**Dgcr8, Microprocessor complex subunit DGCR8 in Mus musculus [Q9EQM6]**

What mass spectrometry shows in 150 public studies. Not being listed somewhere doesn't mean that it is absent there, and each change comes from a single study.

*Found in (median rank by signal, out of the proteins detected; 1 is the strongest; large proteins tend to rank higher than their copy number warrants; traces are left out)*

- retinal progenitor cells — rank 1800 of 4700 (1 study)
- T-cell blasts — rank 1900 of 4100 (1 study)
- immortalized bone marrow-derived macrophages — rank 2100 of 5100 (1 study)
- E0771 cells — rank 2500 of 6000 (1 study)
- blood progenitor cells — rank 3000 of 8300 (1 study)
- lymph node T cells — rank 2800 of 7000 (1 study)
- embryo head — rank 2900 of 7400 (1 study)
- KP-1 cells — rank 2000 of 3600 (1 study)
- posterior presomitic mesoderm — rank 3100 of 7400 (1 study)
- intestinal crypts — rank 2300 of 4100 (1 study)
- anterior presomitic mesoderm — rank 3100 of 7500 (1 study)
- Th2 cells — rank 3100 of 7200 (2 studies, 2500 to 3700)
- lung adenocarcinoma cells — rank 2700 of 5500 (1 study)
- spermatogonia — rank 2900 of 5900 (2 studies, 2500 to 3200)
- somites — rank 3200 of 7500 (1 study)
- MIN6 cells — rank 3400 of 8300 (1 study)
- B cells — rank 3100 of 7000 (2 studies, 1800 to 4500)
- activated B cells — rank 3400 of 7800 (2 studies, 3100 to 3600)
- spinal cord neural stem cells — rank 2800 of 5400 (1 study)
- CD8+ T cells — rank 3300 of 6900 (8 studies, middle half 2500 to 3900)
- bone marrow-derived macrophages — rank 3300 of 7100 (2 studies, 2600 to 4000)
- natural killer cells — rank 2700 of 4600 (1 study)
- mIMCD-3 cells — rank 2700 of 4700 (1 study)
- CD4+ T cells — rank 3400 of 7100 (5 studies, 3100 to 4100)
- round spermatids — rank 3400 of 7000 (1 study)
- spleen — rank 3500 of 7400 (4 studies, 2800 to 5600)
- preCFU-E bone marrow progenitors — rank 2800 of 4400 (1 study)
- embryonic stem cells — rank 3000 of 5100 (18 studies, middle half 2500 to 3700)
- microglia — rank 3800 of 8300 (2 studies, 3400 to 4300)
- bone marrow pro/pre-B cells — rank 2700 of 4200 (1 study)
- thymus — rank 3700 of 7800 (3 studies, 2400 to 3800)
- cytotoxic T cells — rank 3500 of 6700 (4 studies, 2200 to 3900)
- MutuDC cells — rank 3500 of 6400 (1 study)
- neocortex — rank 3100 of 5100 (1 study)
- preMegE bone marrow progenitors — rank 2800 of 4200 (1 study)
- T cells — rank 3600 of 6800 (2 studies, 3400 to 3800)
- head — rank 3300 of 5800 (1 study)
- B16-F10 cells — rank 3800 of 7400 (1 study)
- GT1-7 cells — rank 2900 of 4200 (1 study)
- NSC-34 cells — rank 3600 of 6300 (1 study)
- embryo — rank 3400 of 5700 (1 study)
- Neuro-2a cells — rank 3800 of 7200 (2 studies, 3500 to 4200)
- bone marrow inflammatory monocytes — rank 3700 of 6700 (1 study)
- C2C12 cells — rank 3900 of 7200 (1 study)
- hepatoma cells — rank 4300 of 8600 (1 study)
- spermatocytes — rank 3900 of 7000 (1 study)
- neuroblastoma tumor — rank 4300 of 8200 (2 studies, 4200 to 4400)
- ML-1 cells — rank 4000 of 7000 (1 study)
- ovary — rank 4300 of 7900 (1 study)
- colon epithelium (Mus musculus with Citrobacter rodentium) — rank 3900 of 6300 (1 study)
- tenocytes — rank 3800 of 6200 (1 study)
- Ba/F3 cells — rank 3700 of 5700 (1 study)
- immortalized macrophages — rank 3400 of 4900 (1 study)
- pancreatic epithelial cells — rank 3600 of 5400 (1 study)
- glomeruli — rank 4900 of 9700 (1 study)
- Th17 cells — rank 3800 of 6000 (1 study)
- cerebral cortex — rank 3900 of 6300 (1 study)
- NIH-3T3 cells — rank 4100 of 6800 (1 study)
- pluripotent stem cells — rank 4200 of 7000 (1 study)
- liver — rank 3900 of 6000 (5 studies, 1400 to 6000)
- MH22a cells — rank 4000 of 6300 (1 study)
- embryonic fibroblasts — rank 4200 of 6900 (12 studies, middle half 3500 to 4500)
- colon epithelial cells — rank 4500 of 7700 (1 study)
- small cell lung cancer cells — rank 3900 of 5700 (1 study)
- podocytes — rank 4500 of 7400 (1 study)
- N9 microglia — rank 4200 of 6300 (1 study)
- small intestine — rank 4400 of 6900 (1 study)
- primary myoblasts — rank 4100 of 6000 (1 study)
- CGR8 cells — rank 4200 of 6000 (1 study)
- cardiac outflow tract — rank 4300 of 6200 (1 study)
- muscle stem cells — rank 4600 of 6900 (1 study)
- IMG microglial cells — rank 4900 of 7700 (2 studies, 4400 to 5300)
- hepatocytes — rank 4700 of 7100 (2 studies, 4300 to 5100)
- glomerulus — rank 4800 of 7400 (2 studies, 3900 to 5700)
- kidney — rank 5900 of 11000 (1 study)
- large intestine — rank 4900 of 7300 (1 study)
- retina — rank 5000 of 7500 (2 studies, 4700 to 5400)
- brain — rank 5900 of 10000 (2 studies, 5400 to 6400)
- hippocampal neurons — rank 5500 of 8000 (1 study)
- striatum — rank 6000 of 8800 (1 study)
- kidney glomerulus — rank 6100 of 8800 (1 study)

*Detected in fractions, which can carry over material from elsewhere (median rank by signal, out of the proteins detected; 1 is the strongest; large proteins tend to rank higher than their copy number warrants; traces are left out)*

- embryonic stem cells, chromatin — rank 860 of 7900 (1 study)
- neocortex, 80S ribosomes — rank 570 of 2200 (1 study)
- embryonic fibroblasts, chromatin gradient fraction 4 — rank 560 of 1900 (1 study)
- C2C12 cells, nucleus — rank 1600 of 5800 (1 study)

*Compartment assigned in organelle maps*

- nucleus, non-chromatin — E14TG2a cells
- nucleus — liver

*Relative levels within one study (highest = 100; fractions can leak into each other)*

- fractions of neural stem cells: cytosol 100, whole 63, nucleus 27

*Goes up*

- primary B cells from mouse lymph nodes, activated in culture | LPS + IL-4 stimulation vs naive | 17× (n=3)
- primary B cells from mouse lymph nodes | activated vs naive | 5.9× (n=3)
- CD19+ B cells sorted from lymph nodes of adult C57BL/6 mice | LPS and IL-4 (24 h) vs naive | 3.3× (n=3)
- B cells purified from lymph nodes of adult C57BL/6 mice | anti-CD40 (40 h) vs naive | 1.8× (n=3)
- B cells purified from lymph nodes of adult C57BL/6 mice | anti-CD40 + IL-4 (40 h) vs naive | 4× (n=3)
- B cells purified from lymph nodes of adult C57BL/6 mice | anti-IgM (40 h) vs naive | 3.6× (n=3)
- B cells purified from lymph nodes of adult C57BL/6 mice | anti-IgM + anti-CD40 (40 h) vs naive | 3.5× (n=3); this study has 2 more such comparisons
- CD8+ T cells from wild-type mice | CD3/CD28 stimulation for 48 h vs not stimulated, Foxk1 knockout | 1.6× (n=4)
- mouse E14Tg2a embryonic stem cells | 2iL to serum/LIF for 1 day vs 2iL | 1.6× (n=3)
- mouse E14Tg2a embryonic stem cells | 2iL to serum/LIF for 7 days vs 2iL | 2× (n=3)
- mouse embryonic stem cell-derived gastruloids | 48 h vs 0 h | 2× (n=3)
- mouse embryonic stem cell-derived gastruloids | 72 h vs 0 h | 2.2× (n=3)
- mouse embryonic stem cell-derived gastruloids | 96 h vs 0 h | 2.2× (n=3)
- mouse embryonic stem cell-derived gastruloids | 120 h vs 0 h | 1.9× (n=3)
- mouse Hepa1-6 hepatoma cells | 6-AN/Cys@ZIF-8 (24 h) vs untreated | 1.7× (n=4)
- intestinal epithelial cells isolated from the colon of mice | wild-type Citrobacter rodentium infection vs uninfected | 1.4× (n=2)
- mouse embryonic fibroblast (MEF) cells | osmotic stress (sucrose 450 mosm/L, 24 h) vs control medium, both mock transfected | 2.1× (n=5)
- pancreas of mice | cerulein-induced acute pancreatitis vs sham | 1.5× (n=6)
- sorted male germ cells from mouse testis | early pachytene vs zygotene spermatocytes | 4.6× (n=3)

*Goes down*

- primary B cells from mouse lymph nodes, activated in culture | rapamycin vs no rapamycin, both with anti-IgM + anti-CD40 + IL-4 | 1.5× (n=3)
- primary B cells from mouse lymph nodes | MYCi361 vs untreated, both activated | 2× (n=3)
- splenic CD23+ B cells from mice, purified and stimulated in vitro | TLR9 ligand added vs none, in wild-type B cells stimulated with anti-IgM and anti-CD40 | 1.3× (n=4)
- splenic CD23+ B cells from mice, purified and stimulated in vitro | TLR9 ligand added vs none, in Rock1 knockout B cells stimulated with anti-IgM and anti-CD40 | 1.4× (n=4)
- chromatin purified by SPACE from 46C mouse embryonic stem cells | 2i + LIF medium vs serum + LIF medium | 1.7× (n=2)
- immortalized mouse macrophages (wild type) | LPS (24 h) vs untreated | 2× (n=3)
- J774.2 mouse macrophage cells | Mycobacterium tuberculosis infection (MOI 5, 24 h) vs uninfected | 1.6× (n=3)
- Slc33a1 knockout KPK mouse lung cancer cells | Slc33a1 knockout with empty vector vs Slc33a1 cDNA add-back | 1.3× (n=3)
- mouse macrophages in culture | Neisseria OMVs (50 µg/mL, 24 h) vs PBS | 2.3× (n=3)
- sorted male germ cells from mouse testis | zygotene vs leptotene spermatocytes | 4.8× (n=3)
- spleen of C57BL/6J mice | 4 weeks vs 1 week of age | 1.6× (n=10)

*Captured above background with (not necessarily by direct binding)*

- anti-GR ChIP pull-downs from mouse embryonic fibroblasts | anti-GR pull-down vs IgG pull-down, in wild-type cells | quantified only in wild-type GR (n=3)
- microcystin-LR bead pull-downs from mouse embryonic fibroblasts | microcystin-LR beads vs empty beads, double knockout cells | 2.3× (n=3)
- streptavidin pull-downs with biotinylated RNA oligonucleotides from lysate of mouse NSC-34 cells | Biotin-pd7SK pull-down vs scrambled Biotin-scr control | 17× (n=3)

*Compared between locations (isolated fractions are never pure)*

- mouse neural stem cells | nucleus vs whole cell input | 2.3× lower (n=4)
- mouse neural stem cells | nucleus vs cytosol | 3.6× lower (n=4)

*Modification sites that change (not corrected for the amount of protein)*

- S275 phosphorylation (Q9EQM6): mouse 3T3-L1 adipocytes differentiated in culture | antimycin A vs untreated, both insulin-stimulated | 4.8× lower (n=4)
- S373 phosphorylation (Q9EQM6): mouse Ba/F3 pro-B cells expressing JAK2 | EPO vs untreated, wild-type JAK2 | 1.5× lower (n=4)
- S373 phosphorylation (Q9EQM6): ULK1/ULK2 double knockout mouse embryonic fibroblasts | HBSS starvation (1 h) vs fed DMEM, in ULK1-re-expressing cells | 2.2× higher (n=5)
- S373 phosphorylation (Q9EQM6): mouse embryonic stem cells grown in SILAC medium | etoposide (0.5 µM, 4 h) vs untreated | 1.7× higher (n=2)
- S373+S377 phosphorylation (Q9EQM6): cortex of 4-6 week-old mice | TrkC D240A;D242A knock-in vs wild type | 1.4× higher (n=4)
- S377 phosphorylation (Q9EQM6): mouse Ba/F3 cells expressing FLT3-ITD with the insertion in the juxtamembrane domain | quizartinib (24 h) vs untreated | 1.6× lower (n=4)
- S377 phosphorylation (Q9EQM6): ULK1/ULK2 double knockout mouse embryonic fibroblasts | HBSS starvation (1 h) vs fed DMEM, in ULK1-re-expressing cells | 1.8× lower (n=5)
- S95 phosphorylation (Q9EQM6): mouse embryonic stem cells (E14TG2a) differentiated towards epiblast-like cells | 30 min of epiblast-like cell induction vs untreated | 19× lower (n=4)
- S95 phosphorylation (Q9EQM6): mouse mammary tumour cells with a conditional p38a (Mapk14) allele, SILAC-labelled cultures, phosphopeptide-enriched | p38a deletion (4-hydroxytamoxifen) vs ethanol vehicle | 1.6× lower (n=7)